TSC22D1 (TSC22 domain family protein 1) in Bos taurus

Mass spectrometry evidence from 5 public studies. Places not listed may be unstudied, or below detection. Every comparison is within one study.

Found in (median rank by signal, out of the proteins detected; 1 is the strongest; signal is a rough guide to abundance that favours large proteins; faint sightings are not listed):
* vitreous humor [no. 710 of 1200 (1 study)]
* corpus luteum [no. 970 of 1700 (1 study)]
* testis [no. 2200 of 4400 (1 study)]
* granulosa cells [no. 2200 of 4100 (1 study)]
* anterior pituitary [no. 2400 of 3800 (1 study)]